# Protein changes in human Huh7 hepatoma cells 24 hours after MERS-CoV infection [1-350 of 1050]

Huh7 hepatoma cells were infected with MERS-CoV at a multiplicity of one and compared with mock-infected cells after 24 hours. MERS-CoV is a betacoronavirus that causes severe respiratory disease in humans and kills infected cultured cells quickly. Interferon-stimulated proteins are of particular interest because coronaviruses are known to blunt the type I interferon response.

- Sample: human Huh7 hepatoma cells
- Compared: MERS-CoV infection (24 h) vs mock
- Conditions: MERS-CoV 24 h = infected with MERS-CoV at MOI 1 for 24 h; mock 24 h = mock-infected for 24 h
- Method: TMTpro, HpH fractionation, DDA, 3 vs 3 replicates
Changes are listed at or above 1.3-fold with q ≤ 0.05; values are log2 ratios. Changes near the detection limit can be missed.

Of 6856 proteins tested, 495 were higher and 555 lower in “MERS-CoV 24 h” than in “mock 24 h”.

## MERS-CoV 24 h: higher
Symbol	Name	Organism	Log2 ratio	Replicates agreeing
ns3b	NS3b protein	Middle East respiratory syndrome-related coronavirus	+4.1	3/3
N	Nucleoprotein	Middle East respiratory syndrome-related coronavirus	+4.1	3/3
M	Membrane protein	Middle East respiratory syndrome-related coronavirus	+3.7	3/3
S	Spike glycoprotein	Middle East respiratory syndrome-related coronavirus	+2.7	3/3
ns3c	NS3C protein	Middle East respiratory syndrome-related coronavirus	+2.6	3/3
orf8b	ORF8b	Middle East respiratory syndrome-related coronavirus	+2.2	3/3
DPY30	Protein dpy-30 homolog	Homo sapiens	+2.1	3/3
ZFHX3	Zinc finger homeobox protein 3	Homo sapiens	+2.1	3/3
ATP5PF	ATP synthase peripheral stalk subunit F6, mitochondrial	Homo sapiens	+2.0	3/3
PIPOX	Peroxisomal sarcosine oxidase	Homo sapiens	+2.0	3/3
INTS15	Integrator complex subunit 15	Homo sapiens	+1.9	3/3
RPS6KB2	Ribosomal protein S6 kinase beta-2	Homo sapiens	+1.8	3/3
T2B9U0	2'-O-methyltransferase	Middle East respiratory syndrome-related coronavirus	+1.6	3/3
SLC35A1	CMP-sialic acid transporter	Homo sapiens	+1.3	3/3
ESRRA	Steroid hormone receptor ERR1	Homo sapiens	+1.3	3/3
MCM8	DNA helicase MCM8	Homo sapiens	+1.3	3/3
GYG1	Glycogenin-1	Homo sapiens	+1.2	3/3
ACOX3	Peroxisomal acyl-coenzyme A oxidase 3	Homo sapiens	+1.1	3/3
COX5A	Cytochrome c oxidase subunit 5A, mitochondrial	Homo sapiens	+1.1	3/3
H2BC26	Histone H2B type 3-B	Homo sapiens	+1.1	3/3
UBE2L6	Ubiquitin/ISG15-conjugating enzyme E2 L6	Homo sapiens	+1.0	3/3
MANBAL	Protein MANBAL	Homo sapiens	+1.0	3/3
TADA2B	Transcriptional adapter 2-beta	Homo sapiens	+1.0	3/3
ATG9A	Autophagy-related protein 9A	Homo sapiens	+1.0	3/3
SIRT3	NAD-dependent protein deacetylase sirtuin-3, mitochondrial	Homo sapiens	+1.0	3/3
CARHSP1	Calcium-regulated heat-stable protein 1	Homo sapiens	+0.9	3/3
SSR3	Translocon-associated protein subunit gamma	Homo sapiens	+0.9	3/3
TOMM22	Mitochondrial import receptor subunit TOM22 homolog	Homo sapiens	+0.9	3/3
RPL35A	Large ribosomal subunit protein eL33	Homo sapiens	+0.9	3/3
MYH11	Myosin-11	Homo sapiens	+0.9	3/3
HSPB1	Heat shock protein beta-1	Homo sapiens	+0.9	3/3
CDCA7	Cell division cycle-associated protein 7	Homo sapiens	+0.9	3/3
HSPD1	60 kDa heat shock protein, mitochondrial	Homo sapiens	+0.9	3/3
DOLK	Dolichol kinase	Homo sapiens	+0.9	3/3
RPL8	Large ribosomal subunit protein uL2	Homo sapiens	+0.9	3/3
ZDHHC2	Palmitoyltransferase ZDHHC2	Homo sapiens	+0.9	3/3
H2AX	Histone H2AX	Homo sapiens	+0.9	3/3
ZNF48	Zinc finger protein 48	Homo sapiens	+0.9	3/3
CHCHD3	MICOS complex subunit MIC19	Homo sapiens	+0.8	3/3
MYH9	Myosin-9	Homo sapiens	+0.8	3/3
STX8	Syntaxin-8	Homo sapiens	+0.8	3/3
SELENOF	Selenoprotein F	Homo sapiens	+0.8	3/3
ZNF254	Zinc finger protein 254	Homo sapiens	+0.8	3/3
RPL13	Large ribosomal subunit protein eL13	Homo sapiens	+0.8	3/3
MRPL12	Large ribosomal subunit protein bL12m	Homo sapiens	+0.8	3/3
MGST3	Glutathione S-transferase 3, mitochondrial	Homo sapiens	+0.8	3/3
H1-3	Histone H1.3	Homo sapiens	+0.8	3/3
MYH10	Myosin-10	Homo sapiens	+0.8	3/3
ARFGEF3	Brefeldin A-inhibited guanine nucleotide-exchange protein 3	Homo sapiens	+0.8	3/3
RSL1D1	Ribosomal L1 domain-containing protein 1	Homo sapiens	+0.8	3/3
NIPSNAP2	Protein NipSnap homolog 2	Homo sapiens	+0.8	3/3
SLC39A7	Zinc transporter SLC39A7	Homo sapiens	+0.8	3/3
ATP5IF1	ATPase inhibitor, mitochondrial	Homo sapiens	+0.8	3/3
HSPA6	Heat shock 70 kDa protein 6	Homo sapiens	+0.8	3/3
CASC3	Protein CASC3	Homo sapiens	+0.8	3/3
PRKCA	Protein kinase C alpha type	Homo sapiens	+0.8	3/3
RPL30	Large ribosomal subunit protein eL30	Homo sapiens	+0.7	3/3
ARPP19	cAMP-regulated phosphoprotein 19	Homo sapiens	+0.7	3/3
TMED2	Transmembrane emp24 domain-containing protein 2	Homo sapiens	+0.7	3/3
CHMP7	Charged multivesicular body protein 7	Homo sapiens	+0.7	3/3
ZNF865	Zinc finger protein 865	Homo sapiens	+0.7	3/3
COX7A2L	Cytochrome c oxidase subunit 7A2-like, mitochondrial	Homo sapiens	+0.7	3/3
MRPL58	Large ribosomal subunit protein mL62	Homo sapiens	+0.7	3/3
PGAP4	GPI-N-acetylgalactosamine transferase PGAP4	Homo sapiens	+0.7	3/3
CHD3	Chromodomain-helicase-DNA-binding protein 3	Homo sapiens	+0.7	3/3
SCAMP1	Secretory carrier-associated membrane protein 1	Homo sapiens	+0.7	3/3
WNK2	Serine/threonine-protein kinase WNK2	Homo sapiens	+0.7	3/3
CANX	Calnexin	Homo sapiens	+0.7	3/3
MEAF6	Chromatin modification-related protein MEAF6	Homo sapiens	+0.7	3/3
FTL	Ferritin light chain	Homo sapiens	+0.7	3/3
PEF1	Peflin	Homo sapiens	+0.7	3/3
DLST	Dihydrolipoyllysine-residue succinyltransferase component of 2-oxoglutarate dehydrogenase complex, mitochondrial	Homo sapiens	+0.7	3/3
RPF1	Ribosome production factor 1	Homo sapiens	+0.7	3/3
MTNAP1	Mitochondrial nucleoid-associated protein 1	Homo sapiens	+0.7	3/3
TIMM9	Mitochondrial import inner membrane translocase subunit Tim9	Homo sapiens	+0.7	3/3
BID	BH3-interacting domain death agonist	Homo sapiens	+0.7	3/3
UBA52	Ubiquitin-ribosomal protein eL40 fusion protein	Homo sapiens	+0.7	3/3
VRK3	Serine/threonine-protein kinase VRK3	Homo sapiens	+0.7	3/3
POMGNT2	Protein O-linked-mannose beta-1,4-N-acetylglucosaminyltransferase 2	Homo sapiens	+0.7	3/3
TIMM10	Mitochondrial import inner membrane translocase subunit Tim10	Homo sapiens	+0.7	3/3
TMCO1	Calcium load-activated calcium channel	Homo sapiens	+0.7	3/3
RPLP0	Large ribosomal subunit protein uL10	Homo sapiens	+0.7	3/3
BAX	Apoptosis regulator BAX	Homo sapiens	+0.7	3/3
NSA2	Ribosome biogenesis protein NSA2 homolog	Homo sapiens	+0.7	3/3
RPL10A	Large ribosomal subunit protein uL1	Homo sapiens	+0.7	3/3
IMMT	MICOS complex subunit MIC60	Homo sapiens	+0.7	3/3
SYNGR2	Synaptogyrin-2	Homo sapiens	+0.7	3/3
PHB2	Prohibitin-2	Homo sapiens	+0.7	3/3
CACFD1	Calcium channel flower homolog	Homo sapiens	+0.7	3/3
PCOLCE2	Procollagen C-endopeptidase enhancer 2	Homo sapiens	+0.7	3/3
NOL7	U3 small nucleolar RNA-associated protein NOL7	Homo sapiens	+0.7	3/3
HINT2	Adenosine 5'-monophosphoramidase HINT2	Homo sapiens	+0.7	3/3
RIMOC1	RAB7A-interacting MON1-CCZ1 complex subunit 1	Homo sapiens	+0.7	3/3
TFE3	Transcription factor E3	Homo sapiens	+0.7	3/3
BOP1	Ribosome biogenesis protein BOP1	Homo sapiens	+0.7	3/3
RPS5	Small ribosomal subunit protein uS7	Homo sapiens	+0.7	3/3
SCAMP2	Secretory carrier-associated membrane protein 2	Homo sapiens	+0.7	3/3
RRP9	U3 small nucleolar RNA-interacting protein 2	Homo sapiens	+0.7	3/3
RPL27	Large ribosomal subunit protein eL27	Homo sapiens	+0.7	3/3
CKAP4	Cytoskeleton-associated protein 4	Homo sapiens	+0.7	3/3
C18orf32	UPF0729 protein C18orf32	Homo sapiens	+0.7	3/3
MLLT1	Protein ENL	Homo sapiens	+0.7	3/3
ANXA1	Annexin A1	Homo sapiens	+0.6	3/3
ATP5F1A	ATP synthase F(1) complex subunit alpha, mitochondrial	Homo sapiens	+0.6	3/3
CHMP2B	Charged multivesicular body protein 2b	Homo sapiens	+0.6	3/3
ABHD12	Lysophosphatidylserine lipase ABHD12	Homo sapiens	+0.6	3/3
AGPAT5	1-acyl-sn-glycerol-3-phosphate acyltransferase epsilon	Homo sapiens	+0.6	3/3
PHB1	Prohibitin 1	Homo sapiens	+0.6	3/3
PDCD6	Programmed cell death protein 6	Homo sapiens	+0.6	3/3
FKBP11	Peptidyl-prolyl cis-trans isomerase FKBP11	Homo sapiens	+0.6	3/3
MTARC1	Mitochondrial amidoxime-reducing component 1	Homo sapiens	+0.6	3/3
OXSR1	Serine/threonine-protein kinase OSR1	Homo sapiens	+0.6	3/3
MRPS31	Small ribosomal subunit protein mS31	Homo sapiens	+0.6	3/3
NEK4	Serine/threonine-protein kinase Nek4	Homo sapiens	+0.6	3/3
LETM1	Mitochondrial proton/calcium exchanger protein	Homo sapiens	+0.6	3/3
ACAA2	3-ketoacyl-CoA thiolase, mitochondrial	Homo sapiens	+0.6	3/3
BAK1	Bcl-2 homologous antagonist/killer	Homo sapiens	+0.6	3/3
STT3B	Dolichyl-diphosphooligosaccharide--protein glycosyltransferase subunit STT3B	Homo sapiens	+0.6	3/3
GLUD2	Glutamate dehydrogenase 2, mitochondrial	Homo sapiens	+0.6	3/3
AGPAT1	1-acyl-sn-glycerol-3-phosphate acyltransferase alpha	Homo sapiens	+0.6	3/3
SEC62	Translocation protein SEC62	Homo sapiens	+0.6	3/3
RPS3A	Small ribosomal subunit protein eS1	Homo sapiens	+0.6	3/3
TMEM223	Transmembrane protein 223	Homo sapiens	+0.6	3/3
PEX11B	Peroxisomal membrane protein 11B	Homo sapiens	+0.6	3/3
MYH14	Myosin-14	Homo sapiens	+0.6	3/3
RBM34	RNA-binding protein 34	Homo sapiens	+0.6	3/3
COA8	Cytochrome c oxidase assembly factor 8	Homo sapiens	+0.6	3/3
EMC8	ER membrane protein complex subunit 8	Homo sapiens	+0.6	3/3
TMEM11	Transmembrane protein 11, mitochondrial	Homo sapiens	+0.6	3/3
PDHX	Pyruvate dehydrogenase protein X component, mitochondrial	Homo sapiens	+0.6	3/3
TMX2	Thioredoxin-related transmembrane protein 2	Homo sapiens	+0.6	3/3
RRAGC	Ras-related GTP-binding protein C	Homo sapiens	+0.6	3/3
CDIPT	CDP-diacylglycerol--inositol 3-phosphatidyltransferase	Homo sapiens	+0.6	3/3
TARBP2	RISC-loading complex subunit TARBP2	Homo sapiens	+0.6	3/3
JUN	Transcription factor Jun	Homo sapiens	+0.6	3/3
RPS23	Small ribosomal subunit protein uS12	Homo sapiens	+0.6	3/3
TMUB1	Transmembrane and ubiquitin-like domain-containing protein 1	Homo sapiens	+0.6	3/3
SRPK1	SRSF protein kinase 1	Homo sapiens	+0.6	3/3
RPS6	Small ribosomal subunit protein eS6	Homo sapiens	+0.6	3/3
GID8	Glucose-induced degradation protein 8 homolog	Homo sapiens	+0.6	3/3
SPC25	Kinetochore protein Spc25	Homo sapiens	+0.6	3/3
RPL28	Large ribosomal subunit protein eL28	Homo sapiens	+0.6	3/3
AAR2	Protein AAR2 homolog	Homo sapiens	+0.6	3/3
WDR43	WD repeat-containing protein 43	Homo sapiens	+0.6	3/3
PARP16	Protein mono-ADP-ribosyltransferase PARP16	Homo sapiens	+0.6	3/3
SCRN2	Secernin-2	Homo sapiens	+0.6	3/3
ENY2	Transcription and mRNA export factor ENY2	Homo sapiens	+0.6	3/3
ATP6V1D	V-type proton ATPase subunit D	Homo sapiens	+0.6	3/3
RPL18A	Large ribosomal subunit protein eL20	Homo sapiens	+0.6	3/3
CCDC51	Mitochondrial potassium channel	Homo sapiens	+0.6	3/3
PTDSS1	Phosphatidylserine synthase 1	Homo sapiens	+0.6	3/3
ATAD3B	ATPase family AAA domain-containing protein 3B	Homo sapiens	+0.6	3/3
ERLIN1	Erlin-1	Homo sapiens	+0.6	3/3
NUP98	Nuclear pore complex protein Nup98-Nup96	Homo sapiens	+0.6	3/3
PSMD9	26S proteasome non-ATPase regulatory subunit 9	Homo sapiens	+0.6	3/3
TTC14	Tetratricopeptide repeat protein 14	Homo sapiens	+0.6	3/3
SMIM20	Small integral membrane protein 20	Homo sapiens	+0.6	3/3
DCP1A	mRNA-decapping enzyme 1A	Homo sapiens	+0.6	3/3
CKAP2	Cytoskeleton-associated protein 2	Homo sapiens	+0.6	3/3
PRKRA	Interferon-inducible double-stranded RNA-dependent protein kinase activator A	Homo sapiens	+0.6	3/3
ALG2	Alpha-1,3/1,6-mannosyltransferase ALG2	Homo sapiens	+0.6	3/3
RPL27A	Large ribosomal subunit protein uL15	Homo sapiens	+0.6	3/3
HSPE1	10 kDa heat shock protein, mitochondrial	Homo sapiens	+0.6	3/3
HSPA1A	Heat shock 70 kDa protein 1A	Homo sapiens	+0.6	3/3
SAP18	Histone deacetylase complex subunit SAP18	Homo sapiens	+0.6	3/3
UQCRQ	Cytochrome b-c1 complex subunit 8	Homo sapiens	+0.6	3/3
MRPS18A	Large ribosomal subunit protein mL66	Homo sapiens	+0.6	3/3
GSDME	Gasdermin-E	Homo sapiens	+0.6	3/3
TMEM17	Transmembrane protein 17	Homo sapiens	+0.6	3/3
TMEM120A	Transmembrane protein 120A	Homo sapiens	+0.6	3/3
RPL3	Large ribosomal subunit protein uL3	Homo sapiens	+0.6	3/3
MTERF1	Transcription termination factor 1, mitochondrial	Homo sapiens	+0.6	3/3
ABCD3	ATP-binding cassette sub-family D member 3	Homo sapiens	+0.6	3/3
CHMP1A	Charged multivesicular body protein 1a	Homo sapiens	+0.5	3/3
GPD2	Glycerol-3-phosphate dehydrogenase, mitochondrial	Homo sapiens	+0.5	3/3

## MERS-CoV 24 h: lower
Gene name	Protein	Log2 ratio	Replicates agreeing
NKAP	NF-kappa-B-activating protein	-1.8	3/3
NRCAM	Neuronal cell adhesion molecule	-1.7	3/3
MRFAP1	MORF4 family-associated protein 1	-1.7	3/3
SERF2	Small EDRK-rich factor 2	-1.5	3/3
DAG1	Dystroglycan 1	-1.5	3/3
SGCE	Epsilon-sarcoglycan	-1.5	3/3
COL2A1	Collagen alpha-1(II) chain	-1.4	3/3
ITM2B	Integral membrane protein 2B	-1.4	3/3
SDC1	Syndecan-1	-1.4	3/3
PCLAF	PCNA-associated factor	-1.3	3/3
IGF2	Insulin-like growth factor 2	-1.3	3/3
PTMA	Prothymosin alpha	-1.3	3/3
HAVCR1	Hepatitis A virus cellular receptor 1	-1.3	3/3
BCAM	Basal cell adhesion molecule	-1.3	3/3
CX3CL1	Fractalkine	-1.3	3/3
AGT	Angiotensinogen	-1.2	3/3
UBL5	Ubiquitin-like protein 5	-1.2	3/3
CD302	CD302 antigen	-1.2	3/3
CTSL	Procathepsin L	-1.2	3/3
JUND	Transcription factor JunD	-1.2	3/3
CLSTN1	Calsyntenin-1	-1.2	3/3
ROBO1	Roundabout homolog 1	-1.2	3/3
SERPINE1	Plasminogen activator inhibitor 1	-1.2	3/3
SCD	Stearoyl-CoA desaturase	-1.2	3/3
PDCD4	Programmed cell death protein 4	-1.1	3/3
DEPTOR	DEP domain-containing mTOR-interacting protein	-1.1	3/3
CDH1	Cadherin-1	-1.1	3/3
SPINT1	Kunitz-type protease inhibitor 1	-1.1	3/3
SRSF11	Serine/arginine-rich splicing factor 11	-1.1	3/3
ORM1	Alpha-1-acid glycoprotein 1	-1.1	3/3
APP	Amyloid-beta precursor protein	-1.1	3/3
SDC2	Syndecan-2	-1.0	3/3
DNAJC15	DnaJ homolog subfamily C member 15	-1.0	3/3
MEP1A	Meprin A subunit alpha	-1.0	3/3
C3	Complement C3	-1.0	3/3
FN1	Fibronectin	-1.0	3/3
BNIP3	BCL2/adenovirus E1B 19 kDa protein-interacting protein 3	-1.0	3/3
TCEAL4	Transcription elongation factor A protein-like 4	-1.0	3/3
ATF2	Cyclic AMP-dependent transcription factor ATF-2	-1.0	3/3
CDH17	Cadherin-17	-1.0	3/3
FGFRL1	Fibroblast growth factor receptor-like 1	-1.0	3/3
GRN	Progranulin	-1.0	3/3
APLP2	Amyloid beta precursor like protein 2	-1.0	3/3
FGL1	Fibrinogen-like protein 1	-0.9	3/3
PRELID1	PRELI domain-containing protein 1, mitochondrial	-0.9	3/3
TRPC4AP	Short transient receptor potential channel 4-associated protein	-0.9	3/3
OSMR	Oncostatin-M-specific receptor subunit beta	-0.9	3/3
ERBB3	Receptor tyrosine-protein kinase erbB-3	-0.9	3/3
LIPC	Hepatic triacylglycerol lipase	-0.9	3/3
HLA-A	HLA class I histocompatibility antigen, A alpha chain	-0.9	3/3
ERRFI1	ERBB receptor feedback inhibitor 1	-0.9	3/3
PCDHGB6	Protocadherin gamma-B6	-0.9	3/3
SERPING1	Plasma protease C1 inhibitor	-0.9	3/3
HERPUD1	Homocysteine-responsive endoplasmic reticulum-resident ubiquitin-like domain member 1 protein	-0.9	3/3
CALM1	Calmodulin-1	-0.9	3/3
APOE	Apolipoprotein E	-0.9	3/3
MET	Hepatocyte growth factor receptor	-0.9	3/3
ITM2C	Integral membrane protein 2C	-0.9	3/3
PSAP	Prosaposin	-0.9	3/3
PJA2	E3 ubiquitin-protein ligase Praja-2	-0.9	3/3
ICAM2	Intercellular adhesion molecule 2	-0.8	3/3
PTPRF	Receptor-type tyrosine-protein phosphatase F	-0.8	3/3
EFNA1	Ephrin-A1	-0.8	3/3
CST3	Cystatin-C	-0.8	3/3
MASP1	Mannan-binding lectin serine protease 1	-0.8	3/3
ESRP2	Epithelial splicing regulatory protein 2	-0.8	3/3
CCDC12	Coiled-coil domain-containing protein 12	-0.8	3/3
GFPT2	Glutamine--fructose-6-phosphate aminotransferase [isomerizing] 2	-0.8	3/3
TMEM59	Transmembrane protein 59	-0.8	3/3
SERPINF1	Pigment epithelium-derived factor	-0.8	3/3
COA6	Cytochrome c oxidase assembly factor 6 homolog	-0.8	3/3
RBP2	Retinol-binding protein 2	-0.8	3/3
ZCCHC17	Zinc finger CCHC domain-containing protein 17	-0.8	3/3
CHCHD2	Coiled-coil-helix-coiled-coil-helix domain-containing protein 2	-0.8	3/3
ALKBH7	Alpha-ketoglutarate-dependent dioxygenase alkB homolog 7, mitochondrial	-0.8	3/3
POLR1F	DNA-directed RNA polymerase I subunit RPA43	-0.8	3/3
ASF1A	Histone chaperone ASF1A	-0.8	3/3
TP53	Cellular tumor antigen p53	-0.8	3/3
CPOX	Oxygen-dependent coproporphyrinogen-III oxidase, mitochondrial	-0.8	3/3
SLC7A2	Cationic amino acid transporter 2	-0.8	3/3
PTPRM	Receptor-type tyrosine-protein phosphatase mu	-0.8	3/3
SORT1	Sortilin	-0.8	3/3
PKP2	Plakophilin-2	-0.8	3/3
SREK1	Splicing regulatory glutamine/lysine-rich protein 1	-0.8	3/3
TMEM106C	Transmembrane protein 106C	-0.8	3/3
PICALM	Phosphatidylinositol-binding clathrin assembly protein	-0.8	3/3
KCTD10	BTB/POZ domain-containing adapter for CUL3-mediated RhoA degradation protein 3	-0.8	3/3
SIRPA	Tyrosine-protein phosphatase non-receptor type substrate 1	-0.8	3/3
RBIS	Ribosomal biogenesis factor	-0.8	3/3
CFB	Complement factor B	-0.8	3/3
UBE2J2	Ubiquitin-conjugating enzyme E2 J2	-0.8	3/3
MORF4L1	Mortality factor 4-like protein 1	-0.8	3/3
MST1R	Macrophage-stimulating protein receptor	-0.8	3/3
CTNNB1	Catenin beta-1	-0.7	3/3
FBH1	F-box DNA helicase 1	-0.7	3/3
COCH	Cochlin	-0.7	3/3
SEMA4G	Semaphorin-4G	-0.7	3/3
ZFAND5	AN1-type zinc finger protein 5	-0.7	3/3
HOXA7	Homeobox protein Hox-A7	-0.7	3/3
CDC42EP1	Cdc42 effector protein 1	-0.7	3/3
CKS1B	Cyclin-dependent kinases regulatory subunit 1	-0.7	3/3
ACYP1	Acylphosphatase-1	-0.7	3/3
SERPINA6	Corticosteroid-binding globulin	-0.7	3/3
LRG1	Leucine-rich alpha-2-glycoprotein	-0.7	3/3
TMBIM6	Bax inhibitor 1	-0.7	3/3
SERPINA5	Plasma serine protease inhibitor	-0.7	3/3
PYM1	Partner of Y14 and mago	-0.7	3/3
PRPF38B	Pre-mRNA-splicing factor 38B	-0.7	3/3
C11orf54	Ester hydrolase C11orf54	-0.7	3/3
DDT	D-dopachrome decarboxylase	-0.7	3/3
CAB39L	Calcium-binding protein 39-like	-0.7	3/3
IGSF1	Immunoglobulin superfamily member 1	-0.7	3/3
PLTP	Phospholipid transfer protein	-0.7	3/3
CAAP1	Caspase activity and apoptosis inhibitor 1	-0.7	3/3
HMGCR	3-hydroxy-3-methylglutaryl-coenzyme A reductase	-0.7	3/3
SLC35B1	Solute carrier family 35 member B1	-0.7	3/3
ETNK1	Ethanolamine kinase 1	-0.7	3/3
CCDC117	Coiled-coil domain-containing protein 117	-0.7	3/3
CYBA	Cytochrome b-245 light chain	-0.7	3/3
MPV17L2	Mpv17-like protein 2	-0.7	3/3
COBL	Protein cordon-bleu	-0.7	3/3
TTN	Titin	-0.7	3/3
GJB1	Gap junction beta-1 protein	-0.7	3/3
TMEM176B	Transmembrane protein 176B	-0.7	3/3
ESPN	Espin	-0.7	3/3
LGMN	Legumain	-0.7	3/3
CFH	Complement factor H	-0.7	3/3
RNF149	E3 ubiquitin-protein ligase RNF149	-0.7	3/3
TNFRSF10B	Tumor necrosis factor receptor superfamily member 10B	-0.7	3/3
PANK3	Pantothenate kinase 3	-0.7	3/3
MEGF9	Multiple epidermal growth factor-like domains protein 9	-0.7	3/3
CHCHD4	Mitochondrial intermembrane space import and assembly protein 40	-0.6	3/3
PRKAR1B	cAMP-dependent protein kinase type I-beta regulatory subunit	-0.6	3/3
USH1C	Harmonin	-0.6	3/3
CTNNA1	Catenin alpha-1	-0.6	3/3
GLT8D1	Glycosyltransferase 8 domain-containing protein 1	-0.6	3/3
ASGR2	Asialoglycoprotein receptor 2	-0.6	3/3
PTMS	Parathymosin	-0.6	3/3
TSPAN14	Tetraspanin-14	-0.6	3/3
AIDA	Axin interactor, dorsalization-associated protein	-0.6	3/3
REEP5	Receptor expression-enhancing protein 5	-0.6	3/3
JAK1	Tyrosine-protein kinase JAK1	-0.6	3/3
JUP	Junction plakoglobin	-0.6	3/3
SHANK2	SH3 and multiple ankyrin repeat domains protein 2	-0.6	3/3
EDEM1	ER degradation-enhancing alpha-mannosidase-like protein 1	-0.6	3/3
MMP15	Matrix metalloproteinase-15	-0.6	3/3
PLCB1	1-phosphatidylinositol 4,5-bisphosphate phosphodiesterase beta-1	-0.6	3/3
RRM2	Ribonucleoside-diphosphate reductase subunit M2	-0.6	3/3
KLB	Beta-klotho	-0.6	3/3
EIF4H	Eukaryotic translation initiation factor 4H	-0.6	3/3
GOLM1	Golgi membrane protein 1	-0.6	3/3
POLR2K	DNA-directed RNA polymerases I, II, and III subunit RPABC4	-0.6	3/3
PCDHB3	Protocadherin beta-3	-0.6	3/3
HMGB3	High mobility group protein B3	-0.6	3/3
CLDN1	Claudin-1	-0.6	3/3
VIM	Vimentin	-0.6	3/3
EXO1	Exonuclease 1	-0.6	3/3
F10	Coagulation factor X	-0.6	3/3
MYRF	Myelin regulatory factor	-0.6	3/3
G2E3	G2/M phase-specific E3 ubiquitin-protein ligase	-0.6	3/3
TGFBR2	TGF-beta receptor type-2	-0.6	3/3
MOB1B	MOB kinase activator 1B	-0.6	3/3
HNF4A	Hepatocyte nuclear factor 4-alpha	-0.6	3/3
FAM13A	Protein FAM13A	-0.6	3/3
UBE2I	SUMO-conjugating enzyme UBC9	-0.6	3/3
PLXND1	Plexin-D1	-0.6	3/3
SUMO1	Small ubiquitin-related modifier 1	-0.6	3/3
TSPAN9	Tetraspanin-9	-0.6	3/3
LMTK2	Serine/threonine-protein kinase LMTK2	-0.6	3/3
ARL6IP4	ADP-ribosylation factor-like protein 6-interacting protein 4	-0.6	3/3
ARPC2	Actin-related protein 2/3 complex subunit 2	-0.6	3/3
UBE2T	Ubiquitin-conjugating enzyme E2 T	-0.6	3/3
NID1	Nidogen-1	-0.6	3/3
ADGRG6	Adhesion G-protein coupled receptor G6	-0.6	3/3
KLF3	Krueppel-like factor 3	-0.6	3/3

Viral proteins dominate the increases, including nucleoprotein, membrane protein, spike, accessory proteins and the 2'-O-methyltransferase. Many secreted and surface proteins fall, among them angiotensinogen, IGF2, SERPINE1, fractalkine and E-cadherin, consistent with viral suppression of host protein production. The interferon-linked E2 enzyme UBE2L6 rises, and infected cells are near death by 48 hours, so part of the change may reflect cytopathy.